Title: Canis lupus Vitronectin (VTN) [F1PUM6]

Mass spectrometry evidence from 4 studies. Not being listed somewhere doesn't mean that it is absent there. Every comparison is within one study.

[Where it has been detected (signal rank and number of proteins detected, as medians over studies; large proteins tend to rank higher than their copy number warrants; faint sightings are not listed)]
- bone  rank 7 of 110 (1 study)
- cerebrospinal fluid  rank 47 of 1000 (1 study)
- blood plasma  rank 78 of 220 (1 study)

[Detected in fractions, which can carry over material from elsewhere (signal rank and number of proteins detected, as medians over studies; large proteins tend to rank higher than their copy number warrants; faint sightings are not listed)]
- cerebrospinal fluid, SEC fraction 4  rank 11 of 1100 (1 study)
- cerebrospinal fluid, extracellular vesicles  rank 18 of 1300 (1 study)
- cerebrospinal fluid, SEC fraction 5  rank 32 of 1200 (1 study)
- blood serum, depleted of abundant proteins  rank 64 of 370 (1 study)
- cerebrospinal fluid, depleted of abundant proteins  rank 170 of 1100 (1 study)

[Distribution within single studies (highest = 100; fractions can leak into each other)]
- fractions of cerebrospinal fluid: SEC fraction 4 100, extracellular vesicles 41, SEC fraction 5 24, whole 22, down to depleted of abundant proteins 4

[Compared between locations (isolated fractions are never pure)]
- SEC fraction 3 (EV-enriched) vs intact CSF, in pooled cerebrospinal fluid from dogs: 2.1x higher (n=3)
- SEC fraction 3 vs SEC fraction 4, in pooled cerebrospinal fluid from dogs: 3.1x lower (n=3)